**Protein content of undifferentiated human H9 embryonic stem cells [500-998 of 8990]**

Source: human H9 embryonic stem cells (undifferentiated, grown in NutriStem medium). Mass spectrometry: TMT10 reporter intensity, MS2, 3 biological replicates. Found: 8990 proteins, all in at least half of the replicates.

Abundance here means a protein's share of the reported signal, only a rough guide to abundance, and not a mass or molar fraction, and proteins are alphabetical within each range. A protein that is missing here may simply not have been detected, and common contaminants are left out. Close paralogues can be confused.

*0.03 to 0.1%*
symbol,protein_id,protein
ABCF2,Q9UG63,ATP-binding cassette sub-family F member 2
ACAT2,Q9BWD1,"Acetyl-CoA acetyltransferase, cytosolic"
ACOT7,O00154,Cytosolic acyl coenzyme A thioester hydrolase
ACSL3,O95573,Fatty acid CoA ligase Acsl3
ACTA2,P62736,"Actin, aortic smooth muscle"
ADSL,P30566,Adenylosuccinate lyase
AFDN,P55196,Afadin
AFG3L2,Q9Y4W6,Mitochondrial inner membrane m-AAA protease component AFG3L2
AGL,P35573,Glycogen debranching enzyme
AGO2,Q9UKV8,Protein argonaute-2
AHNAK2,Q8IVF2,Protein AHNAK2
AHSA1,O95433,Activator of 90 kDa heat shock protein ATPase homolog 1
AIMP1,Q12904,Aminoacyl tRNA synthase complex-interacting multifunctional protein 1
AKAP9,Q99996,A-kinase anchor protein 9
AKR1B1,P15121,Aldo-keto reductase family 1 member B1
ALDH9A1,P49189,4-trimethylaminobutyraldehyde dehydrogenase
ANK3,Q12955,Ankyrin-3
AP2A1,O95782,AP-2 complex subunit alpha-1
AP3D1,O14617,AP-3 complex subunit delta-1
API5,Q9BZZ5,Apoptosis inhibitor 5
APOE,P02649,Apolipoprotein E
ARCN1,P48444,Coatomer subunit delta
ARHGEF2,Q92974,Rho guanine nucleotide exchange factor 2
ATAD3B,Q5T9A4,ATPase family AAA domain-containing protein 3B
ATP6V1A,P38606,V-type proton ATPase catalytic subunit A
BCAP31,P51572,B-cell receptor-associated protein 31
BCAT1,P54687,"Branched-chain-amino-acid aminotransferase, cytosolic"
BMS1,Q14692,Ribosome biogenesis protein BMS1 homolog
BOD1L1,Q8NFC6,Biorientation of chromosomes in cell division protein 1-like 1
BTF3,P20290,Transcription factor BTF3
CAPRIN1,Q14444,Caprin-1
CARS1,P49589,"Cysteine--tRNA ligase, cytoplasmic"
CBS,P35520,Cystathionine beta-synthase
CD2AP,Q9Y5K6,CD2-associated protein
CDC37,Q16543,Hsp90 co-chaperone Cdc37
CDC5L,Q99459,Cell division cycle 5-like protein
CDK11B,P21127,Cyclin-dependent kinase 11B
CEP170,Q5SW79,Centrosomal protein of 170 kDa
CIT,O14578,Citron Rho-interacting kinase
CKAP4,Q07065,Cytoskeleton-associated protein 4
CKB,P12277,Creatine kinase B-type
CLASP1,Q7Z460,CLIP-associating protein 1
CLASP2,E7ERI8,CLIP-associating protein 1
CNN2,Q99439,Calponin-2
CNN3,Q15417,Calponin-3
COL1A1,P02452,Collagen alpha-1(I) chain
CPSF1,Q10570,Cleavage and polyadenylation specificity factor subunit 1
CPSF6,Q16630,Cleavage and polyadenylation specificity factor subunit 6
CTNND1,O60716,Catenin delta-1
CTPS1,P17812,CTP synthase 1
CTSD,P07339,Cathepsin D
CUL1,Q13616,Cullin-1
CUL3,Q13618,Cullin-3
CUL4B,Q13620,Cullin-4B
DDX19A,Q9NUU7,ATP-dependent RNA helicase DDX19A
DDX23,Q9BUQ8,Probable ATP-dependent RNA helicase DDX23
DDX39A,O00148,ATP-dependent RNA helicase DDX39A
DDX42,Q86XP3,ATP-dependent RNA helicase DDX42
DHX29,Q7Z478,ATP-dependent RNA helicase DHX29
DLD,P09622,"Dihydrolipoyl dehydrogenase, mitochondrial"
DLGAP5,Q15398,Disks large-associated protein 5
DNAJB1,P25685,DnaJ homolog subfamily B member 1
DNAJC13,O75165,DnaJ homolog subfamily C member 13
DNAJC7,Q99615,DnaJ homolog subfamily C member 7
DNMT3A,Q9Y6K1,DNA (cytosine-5)-methyltransferase 3A
DNTTIP2,Q5QJE6,Deoxynucleotidyltransferase terminal-interacting protein 2
DSG2,Q14126,Desmoglein-2
DYNC1LI1,Q9Y6G9,Cytoplasmic dynein 1 light intermediate chain 1
DYNC2H1,Q8NCM8,Cytoplasmic dynein 2 heavy chain 1
ECHS1,P30084,"Enoyl-CoA hydratase, mitochondrial"
EDC4,Q6P2E9,Enhancer of mRNA-decapping protein 4
EIF2S2,P20042,Eukaryotic translation initiation factor 2 subunit 2
EIF2S3/EIF2S3B,P41091,Eukaryotic translation initiation factor 2 subunit 3
EIF3G,O75821,Eukaryotic translation initiation factor 3 subunit G
EIF4G3,A0A0U1RQK7,Eukaryotic translation initiation factor 4 gamma 3
EIF5,P55010,Eukaryotic translation initiation factor 5
EML4,Q9HC35,Echinoderm microtubule-associated protein-like 4
ENAH,Q8N8S7,Protein enabled homolog
EPPK1,P58107,Epiplakin
ERC1,Q8IUD2,ELKS/Rab6-interacting/CAST family member 1
ETF1,P62495,Eukaryotic peptide chain release factor subunit 1
FARSB,Q9NSD9,Phenylalanine--tRNA ligase beta subunit
FDFT1,P37268,Squalene synthase
FEN1,P39748,Flap endonuclease 1
FKBP10,Q96AY3,Peptidyl-prolyl cis-trans isomerase FKBP10
FKBP3,Q00688,Peptidyl-prolyl cis-trans isomerase FKBP3
FKBP5,Q13451,Peptidyl-prolyl cis-trans isomerase FKBP5
G3BP2,Q9UN86,Ras GTPase-activating protein-binding protein 2
G6PD,P11413,Glucose-6-phosphate 1-dehydrogenase
GCC2,Q8IWJ2,GRIP and coiled-coil domain-containing protein 2
GFM1,Q96RP9,"Elongation factor G, mitochondrial"
GFPT2,O94808,Glutamine--fructose-6-phosphate aminotransferase [isomerizing] 2
GIGYF2,Q6Y7W6,GRB10-interacting GYF protein 2
GLUD1,P00367,"Glutamate dehydrogenase 1, mitochondrial"
GNL2,Q13823,Nucleolar GTP-binding protein 2
GOLGA4,Q13439,Golgin subfamily A member 4
GPD2,P43304,"Glycerol-3-phosphate dehydrogenase, mitochondrial"
GSPT1,P15170,Eukaryotic peptide chain release factor GTP-binding subunit ERF3A
GTPBP4,Q9BZE4,GTP-binding protein 4
HBS1L,Q9Y450,HBS1-like protein
HDGF,P51858,Hepatoma-derived growth factor
HIP1,O00291,Huntingtin-interacting protein 1
HK2,P52789,Hexokinase-2
HNRNPAB,Q99729,Heterogeneous nuclear ribonucleoprotein A/B
HNRNPH3,P31942,Heterogeneous nuclear ribonucleoprotein H3
HNRNPUL1,Q9BUJ2,Heterogeneous nuclear ribonucleoprotein U-like protein 1
HTATSF1,O43719,17S U2 SnRNP complex component HTATSF1
ILF2,Q12905,Interleukin enhancer-binding factor 2
IPO9,Q96P70,Importin-9
ITGB1,P05556,Integrin beta-1
JUP,P14923,Junction plakoglobin
KIF15,Q9NS87,Kinesin-like protein KIF15
KIF2A,O00139,Kinesin-like protein KIF2A
KLC1,Q07866,Kinesin light chain 1
KNTC1,P50748,Kinetochore-associated protein 1
KRT19,P08727,"Keratin, type I cytoskeletal 19"
LAP3,P28838,Cytosol aminopeptidase
LIG1,P18858,DNA ligase 1
LIG3,P49916,DNA ligase 3
LIN28A,Q9H9Z2,Protein lin-28 homolog A
LONP1,P36776,"Lon protease homolog, mitochondrial"
LRRC40,Q9H9A6,Leucine-rich repeat-containing protein 40
LRRC59,Q96AG4,Leucine-rich repeat-containing protein 59
LUZP1,Q86V48,Leucine zipper protein 1
MAP4K4,G5E948,non-specific serine/threonine protein kinase
MAPRE1,Q15691,Microtubule-associated protein RP/EB family member 1
MAT2A,P31153,S-adenosylmethionine synthase isoform type-2
METAP2,P50579,Methionine aminopeptidase 2
MIA3,Q5JRA6,Transport and Golgi organization protein 1 homolog
MRE11,P49959,Double-strand break repair protein MRE11
MTA1,Q13330,Metastasis-associated protein MTA1
MYL12A/MYL12B,P19105,Myosin regulatory light chain 12A
MYO1C,O00159,Unconventional myosin-Ic
MYO1E,Q12965,Unconventional myosin-Ie
NAP1L1,P55209,Nucleosome assembly protein 1-like 1
NARS1,O43776,"Asparagine--tRNA ligase, cytoplasmic"
NCBP1,Q09161,Nuclear cap-binding protein subunit 1
NDC80,O14777,Kinetochore protein NDC80 homolog
NDUFS1,P28331,"NADH-ubiquinone oxidoreductase 75 kDa subunit, mitochondrial"
NIPBL,Q6KC79,Nipped-B-like protein
NOC2L,Q9Y3T9,Nucleolar complex protein 2 homolog
NSDHL,Q15738,"Sterol-4-alpha-carboxylate 3-dehydrogenase, decarboxylating"
NSF,P46459,Vesicle-fusing ATPase
NUP133,Q8WUM0,Nuclear pore complex protein Nup133
NUP210,Q8TEM1,Nuclear pore membrane glycoprotein 210
NUP50,Q9UKX7,Nuclear pore complex protein Nup50
PACSIN2,Q9UNF0,Protein kinase C and casein kinase substrate in neurons protein 2
PAK2,Q13177,Serine/threonine-protein kinase PAK 2
PARK7,Q99497,Parkinson disease protein 7
PBRM1,Q86U86,Protein polybromo-1
PCK2,Q16822,"Phosphoenolpyruvate carboxykinase [GTP], mitochondrial"
PCM1,Q15154,Pericentriolar material 1 protein
PDHA1,P08559,"Pyruvate dehydrogenase E1 component subunit alpha, somatic form, mitochondrial"
PDS5B,Q9NTI5,Sister chromatid cohesion protein PDS5 homolog B
PEBP1,P30086,Phosphatidylethanolamine-binding protein 1
PES1,O00541,Pescadillo homolog
PFKM,P08237,"ATP-dependent 6-phosphofructokinase, muscle type"
PFKP,Q01813,"ATP-dependent 6-phosphofructokinase, platelet type"
PHIP,Q8WWQ0,PH-interacting protein
PIK3C2A,O00443,Phosphatidylinositol 4-phosphate 3-kinase C2 domain-containing subunit alpha
PLAA,Q9Y263,Phospholipase A-2-activating protein
PLCB3,Q01970,"1-phosphatidylinositol 4,5-bisphosphate phosphodiesterase beta-3"
PLCG1,P19174,"1-phosphatidylinositol 4,5-bisphosphate phosphodiesterase gamma-1"
PNN,Q9H307,Pinin
PNPT1,Q8TCS8,"Polyribonucleotide nucleotidyltransferase 1, mitochondrial"
POGZ,Q7Z3K3,Pogo transposable element with ZNF domain
POLA1,P09884,DNA polymerase alpha catalytic subunit
POLD1,P28340,DNA polymerase delta catalytic subunit
POLR1A,O95602,DNA-directed RNA polymerase I subunit RPA1
POLR2B,P30876,DNA-directed RNA polymerase II subunit RPB2
PPA1,Q15181,Inorganic pyrophosphatase
PPP1R12A,O14974,Protein phosphatase 1 regulatory subunit 12A
PRDX2,P32119,Peroxiredoxin-2
PRDX3,P30048,"Thioredoxin-dependent peroxide reductase, mitochondrial"
PRDX6,P30041,Peroxiredoxin-6
PREP,P48147,Prolyl endopeptidase
PRMT5,O14744,Protein arginine N-methyltransferase 5
PRPF19,Q9UMS4,Pre-mRNA-processing factor 19
PRPF40A,O75400,Pre-mRNA-processing factor 40 homolog A
PRPS1,P60891,Ribose-phosphate pyrophosphokinase 1
PSMA6,P60900,Proteasome subunit alpha type-6
PSMC3,P17980,26S proteasome regulatory subunit 6A
PSMD13,Q9UNM6,26S proteasome non-ATPase regulatory subunit 13
PSME3,P61289,Proteasome activator complex subunit 3
PSPC1,Q8WXF1,Paraspeckle component 1
PTGES3,Q15185,Prostaglandin E synthase 3
PTPN13,Q12923,Tyrosine-protein phosphatase non-receptor type 13
PYGB,P11216,"Glycogen phosphorylase, brain form"
PYGL,P06737,"Glycogen phosphorylase, liver form"
RAB3GAP2,Q9H2M9,Rab3 GTPase-activating protein non-catalytic subunit
RAN,P62826,GTP-binding nuclear protein Ran
RBBP7,Q16576,Histone-binding protein RBBP7
RBM25,P49756,RNA-binding protein 25
RBM39,Q14498,RNA-binding protein 39
RDX,P35241,Radixin
RNF20,Q5VTR2,E3 ubiquitin-protein ligase BRE1A
RNF40,O75150,E3 ubiquitin-protein ligase BRE1B
RNPEP,Q9H4A4,Aminopeptidase B
ROCK1,Q13464,Rho-associated protein kinase 1
RPA1,P27694,Replication protein A 70 kDa DNA-binding subunit
RPL11,P62913,Large ribosomal subunit protein uL5
RPL12,P30050,Large ribosomal subunit protein uL11
RPL14,P50914,Large ribosomal subunit protein eL14
RPL15,P61313,Large ribosomal subunit protein eL15
RPL17,P18621,Large ribosomal subunit protein uL22
RPL18A,Q02543,Large ribosomal subunit protein eL20
RPL21,P46778,Large ribosomal subunit protein eL21
RPL23A,P62750,Large ribosomal subunit protein uL23
RPL26,P61254,Large ribosomal subunit protein uL24
RPL30,P62888,Large ribosomal subunit protein eL30
RPL32,P62910,Large ribosomal subunit protein eL32
RPL9,P32969,Large ribosomal subunit protein uL6
RPS11,P62280,Small ribosomal subunit protein uS17
RPS15A,P62244,Small ribosomal subunit protein uS8
RPS18,P62269,Small ribosomal subunit protein uS13
RPS6,P62753,Small ribosomal subunit protein eS6
RPS7,P62081,Small ribosomal subunit protein eS7
RPS9,P46781,Small ribosomal subunit protein uS4
RRM2,P31350,Ribonucleoside-diphosphate reductase subunit M2
RRP12,Q5JTH9,RRP12-like protein
RTN4,Q9NQC3,Reticulon-4
RUVBL1,Q9Y265,RuvB-like 1
SAE1,Q9UBE0,SUMO-activating enzyme subunit 1
SARS1,P49591,"Serine--tRNA ligase, cytoplasmic"
SART3,Q15020,"Spliceosome associated factor 3, U4/U6 recycling protein"
SEC23IP,Q9Y6Y8,SEC23-interacting protein
SEC31A,O94979,Protein transport protein Sec31A
SEPTIN7,Q16181,Septin-7
SET/SETSIP,Q01105,Protein SET
SH3PXD2B,A1X283,SH3 and PX domain-containing protein 2B
SKIC3,Q6PGP7,Superkiller complex protein 3
SLC25A13,Q9UJS0,"Electrogenic aspartate/glutamate antiporter SLC25A13, mitochondrial"
SMARCA1,P28370,SWI/SNF-related matrix-associated actin-dependent regulator of chromatin subfamily A member 1
SNRNP70,P08621,U1 small nuclear ribonucleoprotein 70 kDa
SNX2,O60749,Sorting nexin-2
SPTBN2,O15020,"Spectrin beta chain, non-erythrocytic 2"
SRP54,P61011,Signal recognition particle subunit SRP54
SRP68,Q9UHB9,Signal recognition particle subunit SRP68
SRPRA,P08240,Signal recognition particle receptor subunit alpha
SRSF3,P84103,Serine/arginine-rich splicing factor 3
ST13/ST13P4/ST13P5,P50502,Hsc70-interacting protein
STAT1,P42224,Signal transducer and activator of transcription 1-alpha/beta
STK26,Q9P289,Serine/threonine-protein kinase 26
SUGT1,Q9Y2Z0,Protein SGT1 homolog
SUPT6H,Q7KZ85,Transcription elongation factor SPT6
SYNCRIP,O60506,Heterogeneous nuclear ribonucleoprotein Q
TAGLN,Q01995,Transgelin
TCERG1,O14776,Transcription elongation regulator 1
TFRC,P02786,Transferrin receptor protein 1
THOC2,Q8NI27,THO complex subunit 2
THOP1,P52888,Thimet oligopeptidase
TIMM44,O43615,Mitochondrial import inner membrane translocase subunit TIM44
TJP2,Q9UDY2,Tight junction protein 2
TNC,P24821,Tenascin
TPT1,P13693,Translationally-controlled tumor protein
TPX2,Q9ULW0,Targeting protein for Xklp2
TRA2B,P62995,Transformer-2 protein homolog beta
TRIM24,O15164,Transcription intermediary factor 1-alpha
TRRAP,Q9Y4A5,Transformation/transcription domain-associated protein
TTLL12,Q14166,Tubulin--tyrosine ligase-like protein 12
U2AF2,P26368,Splicing factor U2AF 65 kDa subunit
U2SURP,O15042,U2 snRNP-associated SURP motif-containing protein
UBA6,A0AVT1,Ubiquitin-like modifier-activating enzyme 6
UBE2O,Q9C0C9,(E3-independent) E2 ubiquitin-conjugating enzyme
UGDH,O60701,UDP-glucose 6-dehydrogenase
UMPS,P11172,Uridine 5'-monophosphate synthase
UNC45A,Q9H3U1,Protein unc-45 homolog A
USP14,P54578,Ubiquitin carboxyl-terminal hydrolase 14
UTP14A,Q9BVJ6,U3 small nucleolar RNA-associated protein 14 homolog A
UTRN,P46939,Utrophin
VRK1,Q99986,Serine/threonine-protein kinase VRK1
WARS1,P23381,"Tryptophan--tRNA ligase, cytoplasmic"
WDR44,Q5JSH3,WD repeat-containing protein 44
XPO7,Q9UIA9,Exportin-7
XPOT,O43592,Exportin-T
YLPM1,P49750,YLP motif-containing protein 1
YWHAG,P61981,14-3-3 protein gamma
YWHAH,Q04917,14-3-3 protein eta
YWHAQ,P27348,14-3-3 protein theta
ZFR,Q96KR1,Zinc finger RNA-binding protein
ZMYM2,Q9UBW7,Zinc finger MYM-type protein 2
ZMYND8,A0A087WVZ6,Zinc finger MYND-type containing 8

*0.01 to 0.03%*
gene,protein_id,protein_name
ACAA2,P42765,"3-ketoacyl-CoA thiolase, mitochondrial"
ACADM,P11310,"Medium-chain specific acyl-CoA dehydrogenase, mitochondrial"
ADNP,Q9H2P0,Activity-dependent neuroprotector homeobox protein
ADSS2,P30520,Adenylosuccinate synthetase isozyme 2
AHCTF1,Q8WYP5,Protein ELYS
AKR1A1,P14550,Aldo-keto reductase family 1 member A1
ALDH1B1,P30837,"Aldehyde dehydrogenase X, mitochondrial"
ALDOC,P09972,Fructose-bisphosphate aldolase C
ANKRD17,O75179,Ankyrin repeat domain-containing protein 17
ANLN,Q9NQW6,Anillin
ANXA1,P04083,Annexin A1
AP2B1,P63010,AP-2 complex subunit beta
AP2M1,Q96CW1,AP-2 complex subunit mu
APEH,P13798,Acylamino-acid-releasing enzyme
ARHGAP35,Q9NRY4,Rho GTPase-activating protein 35
ARID3B,Q8IVW6,AT-rich interactive domain-containing protein 3B
ARPC2,O15144,Actin-related protein 2/3 complex subunit 2
ATP13A1,Q9HD20,Endoplasmic reticulum transmembrane helix translocase
ATP2B4,P23634,Plasma membrane calcium-transporting ATPase 4
BIRC6,Q9NR09,Dual E2 ubiquitin-conjugating enzyme/E3 ubiquitin-protein ligase BIRC6
BLMH,Q13867,Bleomycin hydrolase
BUB1B,O60566,Mitotic checkpoint serine/threonine-protein kinase BUB1 beta
BZW2,Q9Y6E2,eIF5-mimic protein 1
CALU,O43852,Calumenin
CBX5,P45973,Chromobox protein homolog 5
CCDC47,Q96A33,PAT complex subunit CCDC47
CCDC6,Q16204,Coiled-coil domain-containing protein 6
CDC42BPB,Q9Y5S2,Serine/threonine-protein kinase MRCK beta
CDC73,Q6P1J9,Parafibromin
CDK1,P06493,Cyclin-dependent kinase 1
CEBPZ,Q03701,CCAAT/enhancer-binding protein zeta
CECR2,Q9BXF3,Chromatin remodeling regulator CECR2
CGNL1,Q0VF96,Cingulin-like protein 1
CHCHD3,Q9NX63,MICOS complex subunit MIC19
CHD8,Q9HCK8,Chromodomain-helicase-DNA-binding protein 8
CHORDC1,Q9UHD1,Cysteine and histidine-rich domain-containing protein 1
CIP2A,Q8TCG1,Protein CIP2A
CLIC4,Q9Y696,Chloride intracellular channel protein 4
CLIP1,P30622,CAP-Gly domain-containing linker protein 1
COL12A1,Q99715,Collagen alpha-1(XII) chain
COPG2,Q9UBF2,Coatomer subunit gamma-2
COPS4,Q9BT78,COP9 signalosome complex subunit 4
CPT2,P23786,"Carnitine O-palmitoyltransferase 2, mitochondrial"
CRMP1,E9PD68,Dihydropyrimidinase-related protein 1
CROCC,Q5TZA2,Rootletin
CS,O75390,"Citrate synthase, mitochondrial"
CSNK2A1/CSNK2A3,P68400,Casein kinase II subunit alpha
CTPS2,Q9NRF8,CTP synthase 2
CTTN,Q14247,Src substrate cortactin
CUL4A,Q13619,Cullin-4A
DDX24,Q9GZR7,ATP-dependent RNA helicase DDX24
DDX39B,Q13838,Spliceosome RNA helicase DDX39B
DDX50,Q9BQ39,ATP-dependent RNA helicase DDX50
DDX52,Q9Y2R4,Probable ATP-dependent RNA helicase DDX52
DDX54,Q8TDD1,ATP-dependent RNA helicase DDX54
DEK,P35659,Protein DEK
DHX30,Q7L2E3,ATP-dependent RNA helicase DHX30
DIDO1,Q9BTC0,Death-inducer obliterator 1
DIS3,Q9Y2L1,Exosome complex exonuclease RRP44
DLAT,P10515,"Dihydrolipoyllysine-residue acetyltransferase component of pyruvate dehydrogenase complex, mitochondrial"
DNAJA1,P31689,DnaJ homolog subfamily A member 1
DNAJA2,O60884,DnaJ homolog subfamily A member 2
DNM1L,O00429,Dynamin-1-like protein
DOCK7,Q96N67,Dedicator of cytokinesis protein 7
DPYSL5,Q9BPU6,Dihydropyrimidinase-related protein 5
DYNC1I2,Q13409,Cytoplasmic dynein 1 intermediate chain 2
EDF1,O60869,Endothelial differentiation-related factor 1
EIF2A,Q9BY44,Eukaryotic translation initiation factor 2A
EIF2S1,P05198,Eukaryotic translation initiation factor 2 subunit 1
EIF3D,O15371,Eukaryotic translation initiation factor 3 subunit D
EIF3E,P60228,Eukaryotic translation initiation factor 3 subunit E
EIF3H,O15372,Eukaryotic translation initiation factor 3 subunit H
EIF3M,Q7L2H7,Eukaryotic translation initiation factor 3 subunit M
ELP1,O95163,Elongator complex protein 1
ERBB2,P04626,Receptor tyrosine-protein kinase erbB-2
ERCC6L,Q2NKX8,DNA excision repair protein ERCC-6-like
ERP29,P30040,Endoplasmic reticulum resident protein 29
FAT1,Q14517,Protocadherin Fat 1
FLII,Q13045,Protein flightless-1 homolog
FTH1,P02794,Ferritin heavy chain
FTSJ3,Q8IY81,pre-rRNA 2'-O-ribose RNA methyltransferase FTSJ3
FUBP3,Q96I24,Far upstream element-binding protein 3
GATAD2A,Q86YP4,Transcriptional repressor p66-alpha
GBF1,Q92538,Golgi-specific brefeldin A-resistance guanine nucleotide exchange factor 1
GLOD4,F6TLX2,
GLRX3,O76003,Glutaredoxin-3
GNB1,P62873,Guanine nucleotide-binding protein G(I)/G(S)/G(T) subunit beta-1
GNL3,Q9BVP2,Guanine nucleotide-binding protein-like 3
GOLM1,Q8NBJ4,Golgi membrane protein 1
GTF3C4,Q9UKN8,General transcription factor 3C polypeptide 4
H1-3,P16402,Histone H1.3
HADHB,P55084,"Trifunctional enzyme subunit beta, mitochondrial"
HMGN3,Q15651,High mobility group nucleosome-binding domain-containing protein 3
HMMR,O75330,Hyaluronan mediated motility receptor
HNRNPUL2,Q1KMD3,Heterogeneous nuclear ribonucleoprotein U-like protein 2
IARS2,Q9NSE4,"Isoleucine--tRNA ligase, mitochondrial"
IGF2BP2,Q9Y6M1,Insulin-like growth factor 2 mRNA-binding protein 2
ITSN1,Q15811,Intersectin-1
KIAA1217,Q5T5P2,Sickle tail protein homolog
KIF5C,O60282,Kinesin heavy chain isoform 5C
LAMB1,P07942,Laminin subunit beta-1
LARS2,Q15031,"Leucine--tRNA ligase, mitochondrial"
LETM1,O95202,Mitochondrial proton/calcium exchanger protein
LIMA1,Q9UHB6,LIM domain and actin-binding protein 1
LRRC47,Q8N1G4,Leucine-rich repeat-containing protein 47
LTN1,O94822,E3 ubiquitin-protein ligase listerin
LUC7L3,O95232,Luc7-like protein 3
MAGED2,Q9UNF1,Melanoma-associated antigen D2
MAN2A1,Q16706,Alpha-mannosidase 2
MAP1A,P78559,Microtubule-associated protein 1A
MAP7,Q14244,Ensconsin
MDC1,Q14676,Mediator of DNA damage checkpoint protein 1
MOB4,Q9Y3A3,MOB-like protein phocein
MOV10,Q9HCE1,Helicase MOV-10
MTA2,O94776,Metastasis-associated protein MTA2
MYEF2,Q9P2K5,Myelin expression factor 2
MYO18A,Q92614,Unconventional myosin-XVIIIa
MYO6,Q9UM54,Unconventional myosin-VI
MYO9B,Q13459,Unconventional myosin-IXb
NAMPT,P43490,Nicotinamide phosphoribosyltransferase
NCAPG,Q9BPX3,Condensin complex subunit 3
NEMF,O60524,Ribosome quality control complex subunit NEMF
NRDC,O43847,Nardilysin
NUCB1,Q02818,Nucleobindin-1
NUP155,O75694,Nuclear pore complex protein Nup155
OGA,O60502,Protein O-GlcNAcase
OGDH,Q02218,2-oxoglutarate dehydrogenase complex component E1
PCBP2,F8VZX2,Poly(rC) binding protein 2
PDHB,P11177,"Pyruvate dehydrogenase E1 component subunit beta, mitochondrial"
PDIA6,Q15084,Protein disulfide-isomerase A6
PFKL,P17858,"ATP-dependent 6-phosphofructokinase, liver type"
PGM2,Q96G03,Phosphopentomutase
PHB1,P35232,Prohibitin 1
PHF3,Q92576,PHD finger protein 3
PITRM1,Q5JRX3,"Presequence protease, mitochondrial"
PODXL,O00592,Podocalyxin
POR,P16435,NADPH--cytochrome P450 reductase
PPAT,Q06203,Amidophosphoribosyltransferase
PPID,Q08752,Peptidyl-prolyl cis-trans isomerase D
PPP2R2A,P63151,Serine/threonine-protein phosphatase 2A 55 kDa regulatory subunit B alpha isoform
PPP5C,P53041,Serine/threonine-protein phosphatase 5
PPP6R3,Q5H9R7,Serine/threonine-protein phosphatase 6 regulatory subunit 3
PRPF3,O43395,U4/U6 small nuclear ribonucleoprotein Prp3
PRPF4,O43172,U4/U6 small nuclear ribonucleoprotein Prp4
PRRC2A,P48634,Protein PRRC2A
PSMA3,P25788,Proteasome subunit alpha type-3
PSMA4,P25789,Proteasome subunit alpha type-4
PSMA5,P28066,Proteasome subunit alpha type-5
PSMA7,O14818,Proteasome subunit alpha type-7
PSMC6,P62333,26S proteasome regulatory subunit 10B
PSMD12,O00232,26S proteasome non-ATPase regulatory subunit 12
PSMD6,Q15008,26S proteasome non-ATPase regulatory subunit 6
PTK2,Q05397,Focal adhesion kinase 1
PTK7,Q13308,Inactive tyrosine-protein kinase 7
PTPRZ1,P23471,Receptor-type tyrosine-protein phosphatase zeta
PUM1,Q14671,Pumilio homolog 1
PUS7,Q96PZ0,Pseudouridylate synthase 7 homolog
RAB11B,Q15907,Ras-related protein Rab-11B
RAB3GAP1,Q15042,Rab3 GTPase-activating protein catalytic subunit
RAI14,Q9P0K7,Ankycorbin
RALY,Q9UKM9,RNA-binding protein Raly
RANBP1,P43487,Ran-specific GTPase-activating protein
RBBP6,Q7Z6E9,E3 ubiquitin-protein ligase RBBP6
RBM15,Q96T37,RNA-binding protein 15
RBM26,Q5T8P6,RNA-binding protein 26
RO60,P10155,RNA-binding protein RO60
ROCK2,O75116,Rho-associated protein kinase 2
RPL19,P84098,Large ribosomal subunit protein eL19
RPL23,P62829,Large ribosomal subunit protein uL14
RPL29,P47914,Large ribosomal subunit protein eL29
RPL35A,P18077,Large ribosomal subunit protein eL33
RPS13,P62277,Small ribosomal subunit protein uS15
RPS21,P63220,Small ribosomal subunit protein eS21
RSF1,Q96T23,Remodeling and spacing factor 1
SACS,Q9NZJ4,Sacsin
SAP18,O00422,Histone deacetylase complex subunit SAP18
SCRIB,Q14160,Protein scribble homolog
SDHA,P31040,"Succinate dehydrogenase [ubiquinone] flavoprotein subunit, mitochondrial"
SEPTIN11,Q9NVA2,Septin-11
SERPINB9,P50453,Serpin B9
SH3GL1,Q99961,Endophilin-A2
SIN3A,Q96ST3,Paired amphipathic helix protein Sin3a
SLK,Q9H2G2,STE20-like serine/threonine-protein kinase
SMARCAD1,Q9H4L7,SWI/SNF-related matrix-associated actin-dependent regulator of chromatin subfamily A containing DEAD/H box 1
SMARCD1,Q96GM5,SWI/SNF-related matrix-associated actin-dependent regulator of chromatin subfamily D member 1
SPAG9,O60271,C-Jun-amino-terminal kinase-interacting protein 4
SRSF6,Q13247,Serine/arginine-rich splicing factor 6
STMN1,P16949,Stathmin
STRBP,Q96SI9,Spermatid perinuclear RNA-binding protein
SUB1,P53999,Activated RNA polymerase II transcriptional coactivator p15
SUGP2,Q8IX01,SURP and G-patch domain-containing protein 2
SWAP70,Q9UH65,Switch-associated protein 70
SYMPK,Q92797,Symplekin
TBL3,Q12788,Transducin beta-like protein 3
TFAM,Q00059,"Transcription factor A, mitochondrial"
THBS1,P07996,Thrombospondin-1
THUMPD1,Q9NXG2,THUMP domain-containing protein 1
TRIM33,Q9UPN9,E3 ubiquitin-protein ligase TRIM33
TRIP12,Q14669,E3 ubiquitin-protein ligase TRIP12
TRMT10C,Q7L0Y3,tRNA methyltransferase 10 homolog C
TSR1,Q2NL82,Pre-rRNA-processing protein TSR1 homolog
TUBB2A,Q13885,Tubulin beta-2A chain
TXLNA,P40222,Alpha-taxilin
TXLNG,Q9NUQ3,Gamma-taxilin
TXNRD1,Q16881,"Thioredoxin reductase 1, cytoplasmic"
UACA,Q9BZF9,Uveal autoantigen with coiled-coil domains and ankyrin repeats
UPF2,Q9HAU5,Regulator of nonsense transcripts 2
UQCRC2,P22695,"Cytochrome b-c1 complex subunit 2, mitochondrial"
USP10,Q14694,Ubiquitin carboxyl-terminal hydrolase 10
UTP15,Q8TED0,U3 small nucleolar RNA-associated protein 15 homolog
WAPL,Q7Z5K2,Wings apart-like protein homolog
WBP11,Q9Y2W2,WW domain-binding protein 11
WDR36,Q8NI36,WD repeat-containing protein 36
WNK1,Q9H4A3,Serine/threonine-protein kinase WNK1
YTHDF2,Q9Y5A9,YTH domain-containing family protein 2
ZC3H15,Q8WU90,Zinc finger CCCH domain-containing protein 15
ZNF532,Q9HCE3,Zinc finger protein 532